# VIT_02s0025g04560 – Amine oxidase, Vitis vinifera [F6HUI4]

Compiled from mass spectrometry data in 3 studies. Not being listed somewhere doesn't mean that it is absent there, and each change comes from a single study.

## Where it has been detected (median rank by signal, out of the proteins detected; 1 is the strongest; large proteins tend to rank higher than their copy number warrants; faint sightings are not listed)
- leaf petiole (Vitis vinifera with Grapevine red blotch virus) [#790 of 4000 (1 study)]
- berry skin (Vitis vinifera with Vitis labrusca) [#400 of 820 (1 study)]
- leaf petiole [#950 of 3900 (1 study)]
- young leaf [#1400 of 2400 (1 study)]
- young leaf (Vitis vinifera with Grapevine red blotch virus) [#1400 of 2400 (1 study)]
- leaf [#1800 of 2900 (1 study)]
- leaf (Vitis vinifera with Grapevine red blotch virus) [#1900 of 3000 (1 study)]

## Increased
- berry mesocarp of Niagara Rosada grapevine; veraison vs pre-veraison: 7.6-fold (n=3)
- berry mesocarp of Niagara Rosada grapevine; post-veraison vs pre-veraison: 3.3-fold (n=3)

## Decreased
- berry mesocarp of Niagara Rosada grapevine; post-veraison vs veraison: 2.2-fold (n=3)